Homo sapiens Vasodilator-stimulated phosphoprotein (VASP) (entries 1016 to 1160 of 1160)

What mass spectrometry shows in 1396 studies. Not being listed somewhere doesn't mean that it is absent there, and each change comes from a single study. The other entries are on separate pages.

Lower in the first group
colon tumour vs non-tumour mucosa [extracellular vesicles isolated from the interstitium of human colon tissue]: 1.6x (n=10)
cortical organoids (IDMA medium) vs undifferentiated iPSCs [10-week cortical organoids differentiated from human induced pluripotent stem cells vs human induced pluripotent stem cells (UCLiOO017-A-1 line)]: 37x (n=3)
cortical organoids (BrainPhys medium) vs undifferentiated iPSCs [10-week cortical organoids differentiated from human induced pluripotent stem cells vs human induced pluripotent stem cells (UCLiOO017-A-1 line)]: 26x (n=3)
STM METTL3 inhibitor vs DMSO [cultured human cells]: 1.3x (n=4)
leader vs follower subpopulation [conditioned medium of human H1299 leader subpopulation cells vs conditioned medium of human H1299 follower subpopulation cells]: 3x (n=4)
conversion into adipocyte-like cells vs non-converted fibroblasts [normal human dermal fibroblasts cultured in vitro]: 1.7x (n=6)
14 days of differentiation (PBS) vs undifferentiated [human neural stem cells differentiated in culture for 14 days vs human neural stem cells in culture]: 1.9x (n=3)
60 days of differentiation vs undifferentiated stem cells [human neocortex-derived neuroepithelial stem cell cultures]: 3.3x (n=3)
90 days of differentiation vs undifferentiated stem cells [human neocortex-derived neuroepithelial stem cell cultures]: 2.6x (n=3)
120 days of differentiation vs undifferentiated stem cells [human neocortex-derived neuroepithelial stem cell cultures]: 3.4x (n=2)
rosiglitazone vs solvent control [adipocytes differentiated in culture from stromal vascular fraction cells of human subcutaneous adipose tissue]: 1.5x (n=7)
embryoid bodies vs iPSCs [embryoid bodies differentiated from human hi12 iPSCs vs human hi12 induced pluripotent stem cells]: 1.7x (n=3)
embryoid body differentiation vs undifferentiated stem cells [embryoid bodies differentiated from human H9 embryonic stem cells vs human H9 embryonic stem cells]: 1.3x (n=3)
Q-VD-OPh vs DMSO vehicle [normal human epidermal keratinocytes cultured from neonatal foreskin]: 2.5x (n=3)
HCMV infection (48 h) vs mock, in wild-type cells [human HFF-1 foreskin fibroblasts]: 1.8x (n=4)
HCMV infection (72 h) vs mock, in wild-type cells [human HFF-1 foreskin fibroblasts]: 1.8x (n=4)
HCMV infection (48 h) vs mock, in ZAP knockout cells [human HFF-1 foreskin fibroblasts]: 1.6x (n=4)
HCMV infection (72 h) vs mock, in ZAP knockout cells [human HFF-1 foreskin fibroblasts]: 1.7x (n=4)
Ngn2-induced neurons (18 days) vs hiPSCs [human hiPSC-derived Ngn2-induced neurons vs human hiPSCs]: 4.7x (n=2)
day 6 vs day 0 of neuronal differentiation [H9 human embryonic stem cells differentiating into induced neurons by NGN2 induction]: 1.9x (n=2)
day 8 vs day 0 of neuronal differentiation [H9 human embryonic stem cells differentiating into induced neurons by NGN2 induction]: 2.8x (n=2)
day 10 vs day 0 of neuronal differentiation [H9 human embryonic stem cells differentiating into induced neurons by NGN2 induction]: 3.6x (n=2)
day 12 vs day 0 of neuronal differentiation [H9 human embryonic stem cells differentiating into induced neurons by NGN2 induction]: 3.1x (n=2)
day 40 neurons vs undifferentiated iPSCs [human iPSC-derived NGN2-induced glial-free excitatory neurons (igNeurons) differentiated from iPSCs]: 2.9x (n=3)
day 7 of neuronal induction vs undifferentiated iPSCs [human iPSC-derived cells carrying doxycycline-inducible NGN2, cultured feeder-free]: 1.7x (n=3)
day 14 of neuronal induction vs undifferentiated iPSCs [human iPSC-derived cells carrying doxycycline-inducible NGN2, cultured feeder-free]: 3x (n=3)
day 3 of neuronal differentiation vs undifferentiated iPSCs [human KOLF2.1J iPSCs differentiated into neurons in culture]: 2.1x (n=5)
day 7 of neuronal differentiation vs undifferentiated iPSCs [human KOLF2.1J iPSCs differentiated into neurons in culture]: 3.6x (n=5)
day 10 of neuronal differentiation vs undifferentiated iPSCs [human KOLF2.1J iPSCs differentiated into neurons in culture]: 3.2x (n=5)
day 14 of neuronal differentiation vs undifferentiated iPSCs [human KOLF2.1J iPSCs differentiated into neurons in culture]: 2.8x (n=5); this study has 2 more such comparisons
day 5 vs day 0 of doxycycline-induced NGN3 differentiation [human NGN3-inducible iPSC-derived neurons (NGN3m line) differentiated in culture]: 1.7x (n=3)
day 5 vs day 3 of doxycycline-induced NGN3 differentiation [human NGN3-inducible iPSC-derived neurons (NGN3m line) differentiated in culture]: 1.8x (n=3)
day 13 of differentiation vs day 0 iPSCs [human Ff-I01 iPSCs differentiated into hepatocyte-like cells in 2D culture]: 1.4x (n=3)
day 17 of differentiation vs day 0 iPSCs [human Ff-I01 iPSCs differentiated into hepatocyte-like cells in 2D culture]: 1.4x (n=2)
differentiation day 3 (72 h) vs proliferating myoblasts (day -1) [immortalized human KM155C25 skeletal muscle satellite cells]: 1.4x (n=3)
differentiation day 4 (96 h) vs proliferating myoblasts (day -1) [immortalized human KM155C25 skeletal muscle satellite cells]: 1.5x (n=3)
LNCaP prostate cancer cells vs benign RWPE-1 cells, both in MEM [human LNCaP prostate cancer cells vs human RWPE-1 benign prostate epithelial cells]: 3.5x (n=3)
CL1-5 cell line vs CL1-0 cell line [membrane proteins from human lung adenocarcinoma cell lines]: 2x (n=3)
cisplatin-resistant vs cisplatin-sensitive [human MDA-MB-231 triple-negative breast cancer cells]: 1.8x (n=3)
FBL siRNA vs control siRNA (72 h) [human MDA-MB-231 breast cancer cells]: 1.5x (n=5)
COX4I1 sgRNA vs control sgRNA [mitochondria isolated from human MOLM-13 Cas9-expressing leukemia cells]: 1.5x (n=3)
neural progenitor cells vs pluripotent stem cells [neural progenitor cells differentiated from human induced pluripotent stem cells vs human induced pluripotent stem cells]: 2.6x (n=6)
day 21 neural stem cells vs day 0 iPSCs [3D neural stem cell spheroids derived from human SBAD2 iPSCs by neural induction vs human SBAD2 induced pluripotent stem cells]: 2.9x (n=5)
STAU1 knockdown vs control [human RD embryonal rhabdomyosarcoma cells]: 2.1x (n=3)
palbociclib alone (enlarged) vs palbociclib plus Torin1 for 6 days [human RPE1 cells arrested in G1 with palbociclib]: 1.3x (n=3)
6 months after non-surgical periodontal treatment vs before treatment [saliva of adults with stage III grade C periodontitis]: 3x (n=10)
rosiglitazone vs DMSO (8 days) [in vitro differentiated human SGBS adipocytes]: 1.6x (n=3)
10 µM TBBPS vs DMSO (8 days) [in vitro differentiated human SGBS adipocytes]: 1.8x (n=4)
10 µM TCBPS vs DMSO (8 days) [in vitro differentiated human SGBS adipocytes]: 1.6x (n=4)
4 days vs 0 min of differentiation [human pluripotent stem cells differentiating into cerebral organoids]: 1.8x (n=4)
8 days vs 0 min of differentiation [human pluripotent stem cells differentiating into cerebral organoids]: 1.8x (n=4)

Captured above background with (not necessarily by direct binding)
3xFLAG-AMBRA1 pull-down vs 3xFLAG alone, both with pevonedistat [anti-FLAG pull-downs from human BT-12 atypical teratoid rhabdoid tumor cells]: 2.2x (n=5)
3xFLAG-AMBRA1 pull-down vs 3xFLAG alone, both with pevonedistat [anti-FLAG pull-downs from human BT-16 atypical teratoid rhabdoid tumor cells]: 3.7x (n=5)
45S rRNA FISH+ labeling vs control [streptavidin pull-downs of biotinylated proteins from fixed human cultured cells]: 2.5x (n=3)
Af1521 beads vs empty beads, with wild-type PARP14 expressed [Af1521 macrodomain pull-downs from human HEK293T cells expressing YFP-PARP14 vs empty control-bead pull-downs from human HEK293T cells expressing YFP-PARP14]: 2.7x (n=5, technical repeats)
Flag-GFP-NHSL3 i2 pull-down vs Flag-GFP alone [tandem affinity purifications (anti-FLAG then anti-GFP) from human MCF10A cells stably expressing Flag-GFP-tagged proteins]: quantified only in NHSL3 i2 (n=3)
IFNAR1-TurboID vs Lyn11-GFP-TurboID, both with IFN-α2 for 60 min [streptavidin pull-downs of biotinylated proteins from human MRC-5/hTERT lung fibroblasts expressing TurboID fusions]: quantified only in IFNAR1 60 min (n=3)
BirA-KINDLIN3 vs wild type, both with biotin [streptavidin pull-downs from human NB4 promyelocytic leukemia cells differentiated with ATRA for 7 days]: 31x (n=3)
BirA-KINDLIN3 vs wild type, both without added biotin [streptavidin pull-downs from human NB4 promyelocytic leukemia cells differentiated with ATRA for 7 days]: 5.9x (n=3)
OB-b3 probe vs parent compound OB-b alone [streptavidin-type (NeutrAvidin) enrichment of probe-labelled proteins from human SJSA-1 cells]: quantified only in probe (n=4)
anti-TBC1D4 pull-down (basal) vs control IgG [anti-TBC1D4 immunoprecipitates from human skeletal muscle]: quantified only in Basal (n=4)
anti-TBC1D4 pull-down (insulin-stimulated) vs control IgG [anti-TBC1D4 immunoprecipitates from human skeletal muscle]: quantified only in Insulin (n=4)
ZBTB48 ChIP vs IgG ChIP [anti-telomere-factor ChIP pull-downs of crosslinked chromatin from human U2OS cells]: 2.9x (n=4)

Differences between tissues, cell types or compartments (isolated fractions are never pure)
late vs early endosomes, infected without amphotericin B [Homo sapiens A549 cells]: 1.6x lower (n=3)
primary adipocytes vs stromal vascular fraction [Homo sapiens]: 7.4x lower (n=7)
anion exchange late peak vs protein extract [guanidine-HCl extracts of thoracic aortic aneurysm tissue from patients]: 44x lower (n=4)
heparin cation exchange peak vs protein extract [guanidine-HCl extracts of thoracic aortic aneurysm tissue from patients]: 2.8x higher (n=4)
immune-enriched vs tumor-enriched cellular neighborhood [archival FFPE triple-negative breast cancer tissue, laser-microdissected cellular neighborhoods]: 2.8x higher (n=4)
P1 subpopulation vs unfractionated bulk sEVs [Homo sapiens cardiac progenitor cells extracellular vesicles]: 1.8x higher (n=4)
nucleus vs cytosol, resting cells [Homo sapiens CD4+ T cells]: 3.6x lower (n=3)
membrane/organelle fraction vs cytosol, resting cells [Homo sapiens CD4+ T cells]: 3x lower (n=3)
isolated cerebral vessels vs bulk cortical tissue [cortical brain tissue of healthy adult humans]: 2.7x higher (n=4)
fibroblastic foci vs IPF alveoli [laser-capture microdissected formalin-fixed lung tissue from humans]: 1.6x lower (n=12)
fibroblasts vs iPSCs [Homo sapiens]: 1.5x higher (n=3)
nuclear vs cytoplasmic fraction, mock-infected [Homo sapiens foreskin fibroblasts]: 4x lower (n=3)
immortalized HCMEC/D3 cells vs primary HBMVEC [Homo sapiens]: 1.8x lower (n=3)
hepatic stellate cells vs hepatocytes [Homo sapiens]: 12x higher (n=3)
HLE cells vs PH5CH hepatocytes [Homo sapiens]: 2x higher (n=3)
HT-29 cells vs iPSCs [Homo sapiens]: 1.7x higher (n=3)
HUVECs vs iPSCs [Homo sapiens]: 2.6x higher (n=3)
hiPS cells vs HEK293 cells, both carrying inducible KRAB-dCas9 [Homo sapiens]: 4.7x higher (n=3)
neurites vs somata, wild-type ZNF804A [Homo sapiens iPSC-derived cortical neurons]: 3x higher (n=5)
KURAMOCHI vs OVSAHO cells [Homo sapiens]: 3.4x higher (n=6)
KURAMOCHI vs NIHOVCAR3 cells [Homo sapiens]: 3.5x higher (n=6)
KURAMOCHI vs CAOV3 cells [Homo sapiens]: 4.1x higher (n=6)
liver sinusoidal endothelial cells vs hepatocytes [Homo sapiens]: 10x higher (n=3)
low-density vs normal-density neutrophils, both from G-CSF-treated donors [Homo sapiens]: 2.3x lower (n=6)
MCF-7 vs HEK293 cells [Homo sapiens]: 6.3x higher (n=3)
monocytes vs CD8+ T cells [Homo sapiens]: 2.3x higher (n=4)
nucleus vs cytosol [human neural stem cells]: 1.9x lower (n=4)
hSYN1::dTomato+ neurons vs SOX2::EGFP+ progenitors at day 60 [Homo sapiens]: 1.3x lower (n=3)
small extracellular vesicles vs cell lysate [human SW480 colorectal cancer cells]: 3.8x higher (n=3)
large extracellular vesicles vs cell lysate [human SW480 colorectal cancer cells]: 4.8x higher (n=3)
small membrane-bound remnants vs cell lysate [human SW480 colorectal cancer cells]: 3.2x higher (n=3)
small extracellular vesicles vs cell lysate [human SW620 colorectal cancer cells]: 6.3x higher (n=3)
large extracellular vesicles vs cell lysate [human SW620 colorectal cancer cells]: 7.3x higher (n=3)
small membrane-bound remnants vs cell lysate [human SW620 colorectal cancer cells]: 3.2x higher (n=3)
fibroblast-like synoviocytes vs mesenchymal stromal cells [Homo sapiens]: 2.8x lower (n=5)
extracellular vesicles vs whole cell lysate [Homo sapiens trophectoderm stem cells]: 2.1x higher (n=6)

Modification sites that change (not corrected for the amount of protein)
S239 phosphorylation (P50552): CRP-XL (10 µg/ml, 5 min) vs resting [washed blood platelets from healthy adult volunteers]: 2x higher (n=5)
S239 phosphorylation (P50552): 10% serum (10 min) vs untreated [human cardiac myocytes (HCM) in culture]: 2.5x lower (n=4)
S239 phosphorylation (P50552): prostaglandin E2 vs untreated [human primary CD8+ T cells]: 2.6x higher (n=5)
S239 phosphorylation (P50552): 10% serum (10 min) vs untreated [human HaCaT cells]: 7.1x higher (n=4)
S239 phosphorylation (P50552): overnight delay vs direct processing, both snap-frozen [mononuclear cells from acute myeloid leukemia patient blood, snap-frozen]: 4.4x higher (n=2)
S239 phosphorylation (P50552): USP7 inhibitor (2 h) vs untreated [human retinal pigment epithelial cells]: 1.7x higher (n=3)
S239 phosphorylation (P50552): USP7 inhibitor (4 h) vs untreated [human retinal pigment epithelial cells]: 1.5x higher (n=2)
S239 phosphorylation (P50552): okadaic acid vs untreated [human retinal pigment epithelial cells]: 1.7x higher (n=3)
S239 phosphorylation (P50552): DYRK1B-SFB overexpression (doxycycline, 36 h) vs DYRK1B control line [human RPE1 epithelial cells]: 1.5x lower (n=2)
S239 phosphorylation (P50552): 2 µM rosiglitazone vs solvent control [differentiated human SGBS adipocytes at day 12]: 1.7x lower (n=4)
S239 phosphorylation (P50552): differentiated adipocytes (solvent) vs preadipocytes [differentiated human SGBS adipocytes at day 12 vs human SGBS preadipocytes]: 3.4x lower (n=4)
S258 phosphorylation (P50552): CRP-XL (10 µg/ml, 5 min) vs resting [washed blood platelets from healthy adult volunteers]: 1.9x higher (n=5)
S258 phosphorylation (P50552): vvDD-IL2 vaccinia virus infection vs mock [human PANC-1 pancreatic carcinoma cells]: 1.6x higher (n=4)
S305 phosphorylation (P50552): 30 min anti-IgM stimulation vs unstimulated, both with DMSO solvent [human BL-2 Burkitt lymphoma cells]: 1.7x higher (n=2)
S305 phosphorylation (P50552): 10% serum (10 min) vs untreated [human cardiac myocytes (HCM) in culture]: 1.5x lower (n=4)
S305 phosphorylation (P50552): USP7 inhibitor (4 h) vs untreated [human retinal pigment epithelial cells]: 1.5x higher (n=2)
S305 phosphorylation (P50552): okadaic acid vs untreated [human retinal pigment epithelial cells]: 2.3x higher (n=3)
S305 phosphorylation (P50552): SCF (8 min) vs untreated [human skin-derived mast cells cultured from skin]: 2.2x lower (n=3)
S305 phosphorylation (P50552): SCF (30 min) vs untreated [human skin-derived mast cells cultured from skin]: 1.7x lower (n=3)
S305 phosphorylation (P50552): SCF (8 min) vs untreated [human skin-derived mast cells cultured from foreskin tissue]: 2.2x lower (n=3)
S305 phosphorylation (P50552): SCF (30 min) vs untreated [human skin-derived mast cells cultured from foreskin tissue]: 1.7x lower (n=3)
S314 phosphorylation (P50552): DYRK1A(WT)-SFB overexpression vs parental [human RPE-1 retinal pigment epithelial cells]: 1.5x higher (n=4)
S314 phosphorylation (P50552): kinase-dead DYRK1A(K188R)-SFB vs wild-type DYRK1A-SFB overexpression [human RPE-1 retinal pigment epithelial cells]: 1.6x lower (n=4)
S322 phosphorylation (P50552): MitoQ vs untreated [human BE(2)-C MYCN-amplified neuroblastoma cells]: quantified only in MitoQ (n=3)
S322 phosphorylation (P50552): CRP-XL (10 µg/ml, 5 min) vs resting [washed blood platelets from healthy adult volunteers]: 3.7x higher (n=5)
S324 phosphorylation (P50552): 10% serum (10 min) vs untreated [human cardiac myocytes (HCM) in culture]: 1.5x lower (n=4)
T249 phosphorylation (P50552): 10% serum (10 min) vs untreated [human HaCaT cells]: 39x lower (n=4)
T284 phosphorylation (P50552): 30 min anti-IgM stimulation vs unstimulated, both with DMSO solvent [human BL-2 Burkitt lymphoma cells]: 1.5x higher (n=2)
T284 phosphorylation (P50552): 10% serum (10 min) vs untreated [human cardiac myocytes (HCM) in culture]: 7.6x higher (n=4)
T284 phosphorylation (P50552): MRTX1257 (24 h) vs DMSO [human NCI-H358 lung cancer cells]: 1.3x lower (n=4)
T284 phosphorylation (P50552): USP7 inhibitor (2 h) vs untreated [human retinal pigment epithelial cells]: 2.8x higher (n=3)
T284 phosphorylation (P50552): USP7 inhibitor (4 h) vs untreated [human retinal pigment epithelial cells]: 2.9x higher (n=2)
T284 phosphorylation (P50552): okadaic acid vs untreated [human retinal pigment epithelial cells]: 3.1x higher (n=3)
T284 phosphorylation (P50552): 4 days vs 0 min of differentiation [human pluripotent stem cells differentiating into cerebral organoids]: 2x lower (n=4)
T284 phosphorylation (P50552): 8 days vs 0 min of differentiation [human pluripotent stem cells differentiating into cerebral organoids]: 2.4x lower (n=4)
T284 phosphorylation (P50552): lipid-tethered Siglec-9 glycopolypeptide vs vehicle, both with LPS for 5 min [CMAS knockout THP-1 macrophages stimulated with LPS]: 1.5x higher (n=3)
T316 phosphorylation (P50552): 2 µM rosiglitazone vs solvent control [differentiated human SGBS adipocytes at day 12]: 2.3x lower (n=4)
T335 phosphorylation (P50552): CRP-XL (10 µg/ml, 5 min) vs resting [washed blood platelets from healthy adult volunteers]: 1.6x higher (n=5)
T335 phosphorylation (P50552): 10% serum (10 min) vs untreated [human BT-474 cells]: 5.5x higher (n=4)
T335 phosphorylation (P50552): 10% serum (10 min) vs untreated [human cardiac myocytes (HCM) in culture]: 2.7x higher (n=4)
T335 phosphorylation (P50552): 10% serum (10 min) vs untreated [human DLD-1 cells]: 3.4x higher (n=4)
T335 phosphorylation (P50552): 10% serum (10 min) vs untreated [human HaCaT cells]: 2.6x higher (n=4)
T335 phosphorylation (P50552): overnight delay vs direct processing, both snap-frozen [mononuclear cells from acute myeloid leukemia patient blood, snap-frozen]: quantified only in overnight, snap-frozen (n=2)
T335 phosphorylation (P50552): 10% serum (10 min) vs untreated [human ML-1 cells]: 3.2x higher (n=4)
T335 phosphorylation (P50552): DYRK1A(WT)-SFB overexpression vs parental [human RPE-1 retinal pigment epithelial cells]: 1.5x higher (n=4)
Y39 tyrosine phosphorylation (P50552): CSK inhibitor (120 min) vs DMSO [human DOHH2 B-cell lymphoma cells]: 1.5x lower (n=3)